== Proteins of untreated human iPSC-derived neural progenitor cells [1-213 of 2137] ==

Neural progenitor cells were derived from a commercial human induced pluripotent stem cell line by embryoid body formation and then grown in a defined medium containing bFGF. Most cells carried the progenitor surface marker CD133. These untreated cells served as the control in a study that exposed the progenitors to sodium arsenate, a neurotoxic oxidative stressor, and to nobiletin, a citrus polymethoxylated flavonoid. Whole-cell protein extracts were analysed by label-free shotgun proteomics.

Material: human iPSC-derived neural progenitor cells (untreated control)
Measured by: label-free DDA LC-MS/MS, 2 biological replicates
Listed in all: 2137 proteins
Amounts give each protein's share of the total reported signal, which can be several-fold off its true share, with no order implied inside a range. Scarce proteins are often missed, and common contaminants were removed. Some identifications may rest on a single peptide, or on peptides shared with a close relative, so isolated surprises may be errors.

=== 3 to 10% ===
ENO1 (2-phospho-D-glycerate hydro-lyase); ProteinCenter:sp_canonical[10] (P08670 Vimentin); ProteinCenter:sp_canonical[17] (P10809 60 kDa heat shock protein, mitochondrial).

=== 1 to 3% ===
CKB (Creatine kinase); FLNA (Filamin A); ProteinCenter:sp_canonical[14] (P13639 Elongation factor 2); ProteinCenter:sp_canonical[15] (P14618 Pyruvate kinase PKM); ProteinCenter:sp_canonical[24] (P04406 Glyceraldehyde-3-phosphate dehydrogenase); ProteinCenter:sp_canonical[431] (P11021 Endoplasmic reticulum chaperone BiP); ProteinCenter:sp_canonical[443] (P25398 40S ribosomal protein S12); ProteinCenter:sp_canonical[78] (P11142 Heat shock cognate 71 kDa protein); TPI1 (Triosephosphate isomerase).

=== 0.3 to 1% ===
A8K486 (Peptidyl-prolyl cis-trans isomerase); B3KQF5 (Calumenin); B3KQT9 (Protein disulfide-isomerase); B4DLR3 (cDNA FLJ54020, highly similar to Heterogeneous nuclear ribonucleoprotein U); B4DNL5 (Protein disulfide-isomerase); B4E022 (cDNA FLJ56274, highly similar to Transketolase); B4E2G8 (cDNA FLJ54047, highly similar to Alpha-1 catenin (Cadherin-associated protein)); CLTC (Clathrin heavy chain); F4ZW64 (NF90a); FASN (3-hydroxyacyl-[acyl-carrier-protein] dehydratase); H3BNC9 (40S ribosomal protein S17); HADHA (Enoyl-CoA hydratase); HNRNPC (Heterogeneous nuclear ribonucleoproteins C1/C2); HSPA9 (75 kDa glucose-regulated protein); MAP1B (Microtubule-associated protein 1B, isoform CRA_b); MTHFD1 (C-1-tetrahydrofolate synthase, cytoplasmic); NCL (Nucleolin); NES (Nestin, isoform CRA_c); NPM1 (Nucleophosmin); PDIA4 (Protein disulfide-isomerase); ProteinCenter:sp_canonical[114] (P07737 Profilin-1); ProteinCenter:sp_canonical[115] (Q07021 Complement component 1 Q subcomponent-binding protein, mitochondrial); ProteinCenter:sp_canonical[169] (Q9BVA1 Tubulin beta-2B chain); ProteinCenter:sp_canonical[173] (P52597 Heterogeneous nuclear ribonucleoprotein F).
ProteinCenter:sp_canonical[18] (O00410 Importin-5); ProteinCenter:sp_canonical[19] (P78371 T-complex protein 1 subunit beta); ProteinCenter:sp_canonical[20] (P25705 ATP synthase subunit alpha, mitochondrial); ProteinCenter:sp_canonical[219] (Q7L7L0 Histone H2A type 3); ProteinCenter:sp_canonical[25] (P17987 T-complex protein 1 subunit alpha); ProteinCenter:sp_canonical[28] (Q15084 Protein disulfide-isomerase A6); ProteinCenter:sp_canonical[35] (P16615 Sarcoplasmic/endoplasmic reticulum calcium ATPase 2); ProteinCenter:sp_canonical[42] (O43707 Alpha-actinin-4); ProteinCenter:sp_canonical[435] (P16104 Histone H2AX); ProteinCenter:sp_canonical[436] (P05386 60S acidic ribosomal protein P1); ProteinCenter:sp_canonical[49] (P06576 ATP synthase subunit beta, mitochondrial); ProteinCenter:sp_canonical[4] (Q9Y490 Talin-1); ProteinCenter:sp_canonical[58] (P22314 Ubiquitin-like modifier-activating enzyme 1); ProteinCenter:sp_canonical[5] (P55072 Transitional endoplasmic reticulum ATPase); ProteinCenter:sp_canonical[7] (P35579 Myosin-9); ProteinCenter:sp_canonical[82] (P07954 Fumarate hydratase, mitochondrial); Q59GB4 (Dihydropyrimidinase-related protein 2); SERPINH1 (Serpin H1).

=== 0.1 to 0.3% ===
A0A140VJN8 (Perilipin); A8K3A8 (Glutaminyl-tRNA synthetase); A8K4W5 (cDNA FLJ76813, highly similar to Homo sapiens acetyl-Coenzyme A acetyltransferase 2 (acetoacetyl Coenzyme A thiolase), mRNA); A8K4Z4 (60S acidic ribosomal protein P0); A8K690 (cDNA FLJ76863, highly similar to Homo sapiens stress-induced-phosphoprotein 1 (Hsp70/Hsp90-organizing protein) (STIP1), mRNA); A8K6Y1 (cDNA FLJ75526, highly similar to Homo sapiens proliferation-associated 2G4, 38kDa (PA2G4), mRNA); AARS1 (Alanine--tRNA ligase, cytoplasmic); ACADM (Medium-chain specific acyl-CoA dehydrogenase, mitochondrial); ACAT1 (Acetyl-CoA acetyltransferase, mitochondrial); ACLY (ATP-citrate synthase); AK2 (Adenylate kinase 2, mitochondrial); ANP32A (ANP32A protein); ARHGDIA (Rho GDP-dissociation inhibitor 1); B2R4P2 (cDNA, FLJ92164, highly similar to Homo sapiens peroxiredoxin 1 (PRDX1), mRNA); B2R5U1 (Staphylococcal nuclease domain-containing protein); B2R7P8 (5-aminoimidazole-4-carboxamide ribonucleotide formyltransferase); B2R8Z8 (cDNA, FLJ94136, highly similar to Homo sapiens synaptotagmin binding, cytoplasmic RNA interacting protein (SYNCRIP), mRNA); B2R9K8 (cDNA, FLJ94440, highly similar to Homo sapiens chaperonin containing TCP1, subunit 6A (zeta 1)(CCT6A), mRNA); B2RBD5 (Tubulin beta chain); B2RBR9 (cDNA, FLJ95650, highly similar to Homo sapiens karyopherin (importin) beta 1 (KPNB1), mRNA); B4DDF7 (cDNA FLJ53296, highly similar to Serine/threonine-protein phosphatase 2A 65 kDa regulatory subunit A alpha isoform); B4DGL0 (cDNA FLJ53619, highly similar to Heat shock protein HSP 90-beta); B4DH02 (Heat shock 70 kDa protein 4); B4DHQ3 (Phosphoserine aminotransferase); B4DI38 (Adenylyl cyclase-associated protein 1); B4DR52 (Histone H2B); B4DVJ0 (Glucose-6-phosphate isomerase).
B4DYN5 (Succinate dehydrogenase [ubiquinone] flavoprotein subunit, mitochondrial); B7Z9L0 (T-complex protein 1 subunit delta); CCT8 (CCT-theta); CPSF6 (Cleavage and polyadenylation specificity factor subunit 6); CS (Citrate synthase); CTNNB1 (Catenin beta-1); DDOST (Dolichyl-diphosphooligosaccharide--protein glycosyltransferase 48 kDa subunit); EIF5A (Eukaryotic translation initiation factor 5A); EZR (Ezrin); F4ZW63 (Interleukin enhancer-binding factor 2); FLNB (Filamin B, beta (Actin binding protein 278), isoform CRA_a); GART (Trifunctional purine biosynthetic protein adenosine-3); GFAP (Glial fibrillary acidic protein); HARS1 (Histidine--tRNA ligase, cytoplasmic); HEL-S-113 (D-3-phosphoglycerate dehydrogenase); HEL-S-270 (Annexin); HEL-S-71p (Beta-1 metal-binding globulin); HIST1H4H (Histone H4); HNRNPA1 (Helix-destabilizing protein); HNRNPH1 (Heterogeneous nuclear ribonucleoprotein H); HNRNPM (Heterogeneous nuclear ribonucleoprotein M); HNRPK (Heterogeneous nuclear ribonucleoprotein K); HNRPR (HNRPR protein); HSPA1B (Heat shock 70 kDa protein 1B); KIF5B-ALK (Tyrosine-protein kinase receptor); LDHB (L-lactate dehydrogenase); LETM1 (Leucine zipper-EF-hand-containing transmembrane protein 1).
MATR3 (Matrin-3); MDH2 (Malate dehydrogenase); ME2 (Malic enzyme); MTCH2 (Mitochondrial carrier homolog 2); MYL12A (Myosin regulatory light chain 12A); NME1-NME2 (Nucleoside diphosphate kinase); PDLIM4 (PDZ and LIM domain 4 isoform 2); PGLS (6-phosphogluconolactonase); ProteinCenter:sp_canonical (Q14204 Cytoplasmic dynein 1 heavy chain 1); ProteinCenter:sp_canonical[108] (P60842 Eukaryotic initiation factor 4A-I); ProteinCenter:sp_canonical[116] (Q9UJZ1 Stomatin-like protein 2, mitochondrial); ProteinCenter:sp_canonical[135] (P63104 14-3-3 protein zeta/delta); ProteinCenter:sp_canonical[137] (P24534 Elongation factor 1-beta); ProteinCenter:sp_canonical[140] (P13804 Electron transfer flavoprotein subunit alpha, mitochondrial); ProteinCenter:sp_canonical[141] (Q16891 MICOS complex subunit MIC60); ProteinCenter:sp_canonical[16] (Q9UPN3 Microtubule-actin cross-linking factor 1, isoforms 1/2/3/4/5); ProteinCenter:sp_canonical[170] (Q13838 Spliceosome RNA helicase DDX39B); ProteinCenter:sp_canonical[175] (P05387 60S acidic ribosomal protein P2); ProteinCenter:sp_canonical[21] (P07814 Bifunctional glutamate/proline--tRNA ligase); ProteinCenter:sp_canonical[222] (P62879 Guanine nucleotide-binding protein G(I)/G(S)/G(T) subunit beta-2); ProteinCenter:sp_canonical[228] (P20290 Transcription factor BTF3); ProteinCenter:sp_canonical[229] (P23528 Cofilin-1); ProteinCenter:sp_canonical[230] (P62081 40S ribosomal protein S7); ProteinCenter:sp_canonical[233] (O75475 PC4 and SFRS1-interacting protein); ProteinCenter:sp_canonical[247] (P20674 Cytochrome c oxidase subunit 5A, mitochondrial); ProteinCenter:sp_canonical[249] (P05556 Integrin beta-1); ProteinCenter:sp_canonical[27] (P48643 T-complex protein 1 subunit epsilon).
ProteinCenter:sp_canonical[29] (Q13200 26S proteasome non-ATPase regulatory subunit 2); ProteinCenter:sp_canonical[31] (P12956 X-ray repair cross-complementing protein 6); ProteinCenter:sp_canonical[321] (P41091 Eukaryotic translation initiation factor 2 subunit 3); ProteinCenter:sp_canonical[325] (P00441 Superoxide dismutase); ProteinCenter:sp_canonical[32] (Q02952 A-kinase anchor protein 12); ProteinCenter:sp_canonical[33] (Q86UP2 Kinectin); ProteinCenter:sp_canonical[347] (Q15293 Reticulocalbin-1); ProteinCenter:sp_canonical[36] (Q9NQC3 Reticulon-4); ProteinCenter:sp_canonical[38] (P13010 X-ray repair cross-complementing protein 5); ProteinCenter:sp_canonical[39] (P42765 3-ketoacyl-CoA thiolase, mitochondrial); ProteinCenter:sp_canonical[40] (Q9Y265 RuvB-like 1); ProteinCenter:sp_canonical[432] (P04075 Fructose-bisphosphate aldolase A); ProteinCenter:sp_canonical[433] (Q99798 Aconitate hydratase, mitochondrial); ProteinCenter:sp_canonical[437] (O43347 RNA-binding protein Musashi homolog 1); ProteinCenter:sp_canonical[44] (P00338 L-lactate dehydrogenase A chain); ProteinCenter:sp_canonical[45] (P45974 Ubiquitin carboxyl-terminal hydrolase 5); ProteinCenter:sp_canonical[51] (P52788 Spermine synthase); ProteinCenter:sp_canonical[575] (P52209 6-phosphogluconate dehydrogenase, decarboxylating); ProteinCenter:sp_canonical[577] (P05023 Sodium/potassium-transporting ATPase subunit alpha-1); ProteinCenter:sp_canonical[59] (P07900 Heat shock protein HSP 90-alpha); ProteinCenter:sp_canonical[60] (P12814 Alpha-actinin-1); ProteinCenter:sp_canonical[61] (Q13263 Transcription intermediary factor 1-beta); ProteinCenter:sp_canonical[65] (Q16658 Fascin); ProteinCenter:sp_canonical[66] (P43686 26S proteasome regulatory subunit 6B); ProteinCenter:sp_canonical[6] (P42704 Leucine-rich PPR motif-containing protein, mitochondrial); ProteinCenter:sp_canonical[71] (P20700 Lamin-B1); ProteinCenter:sp_canonical[80] (P21796 Voltage-dependent anion-selective channel protein 1).
ProteinCenter:sp_canonical[86] (P31930 Cytochrome b-c1 complex subunit 1, mitochondrial); ProteinCenter:sp_canonical[92] (P07602 Prosaposin); PTBP1 (Polypyrimidine tract-binding protein 1); Q53ET4 (Serine hydroxymethyltransferase); Q53GF5 (Proteasome subunit alpha type); Q53H03 (Nuclear autoantigenic sperm protein); Q53HV2 (T-complex protein 1 subunit eta); Q59FD4 (Hexokinase); Q59FR8 (Galectin); Q59H77 (T-complex protein 1 subunit gamma); Q8TB01 (Similar to cytoskeleton-associated protein 4); RPL3 (Ribosomal protein L3); RPL5 (60S ribosomal protein L5); RPS3A (40S ribosomal protein S3a); RPS5 (40S ribosomal protein S5); RPSA (40S ribosomal protein SA); SNRPD1 (Small nuclear ribonucleoprotein Sm D1); SPTBN1 (Spectrin beta chain); USP7 (Ubiquitin carboxyl-terminal hydrolase 7); VCL (Metavinculin).

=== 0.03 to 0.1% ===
A8K7D9 (Importin subunit alpha); A8KAQ5 (U1 small nuclear ribonucleoprotein 70 kDa); B4DSA8 (DNA damage-binding protein 1); B7Z2D6 (Cystathionine beta-synthase); B7Z3R7 (cDNA FLJ55466, highly similar to G-rich sequence factor 1); CAPRIN1 (Caprin-1); CPNE1 (Copine-1); EIF2S1 (Eukaryotic translation initiation factor 2 subunit 1); EIF4G1 (Eukaryotic translation initiation factor 4 gamma 1); HNRNPL (Heterogeneous nuclear ribonucleoprotein L); HSPH1 (Heat shock 110 kDa protein); MAP4 (Microtubule-associated protein); MCM4 (DNA helicase); ProteinCenter:sp_canonical[111] (P38919 Eukaryotic initiation factor 4A-III); ProteinCenter:sp_canonical[121] (Q96AG4 Leucine-rich repeat-containing protein 59); ProteinCenter:sp_canonical[174] (P62258 14-3-3 protein epsilon); ProteinCenter:sp_canonical[234] (P30041 Peroxiredoxin-6); ProteinCenter:sp_canonical[23] (Q08211 ATP-dependent RNA helicase A); ProteinCenter:sp_canonical[328] (P37108 Signal recognition particle 14 kDa protein); ProteinCenter:sp_canonical[339] (P62760 Visinin-like protein 1); ProteinCenter:sp_canonical[3] (Q09666 Neuroblast differentiation-associated protein AHNAK); ProteinCenter:sp_canonical[41] (Q96KP4 Cytosolic non-specific dipeptidase); ProteinCenter:sp_canonical[430] (Q8WXH0 Nesprin-2); ProteinCenter:sp_canonical[69] (P49915 GMP synthase [glutamine-hydrolyzing]); ProteinCenter:sp_canonical[83] (P35237 Serpin B6).
ProteinCenter:sp_canonical[84] (P22234 Bifunctional phosphoribosylaminoimidazole carboxylase/phosphoribosylaminoimidazole succinocarboxamide synthetase); ProteinCenter:sp_canonical[89] (P54136 Arginine--tRNA ligase, cytoplasmic); ProteinCenter:sp_canonical[9] (O75643 U5 small nuclear ribonucleoprotein 200 kDa helicase); PSMA7 (Proteasome subunit alpha type); Q53GL5 (IDP); TXNDC5 (TXNDC5 protein).

Glycolytic enzymes (enolase 1, GAPDH, pyruvate kinase PKM, triosephosphate isomerase) and chaperones such as HSP60, HSC70 and BiP rank near the top, as expected for a proliferating cell culture. Vimentin and nestin, the intermediate filaments typical of neural progenitors, are prominent, alongside neural-lineage proteins such as dihydropyrimidinase-related protein 2, MAP1B and brain-type creatine kinase. Values are each protein's share of the total measured intensity, not absolute amounts.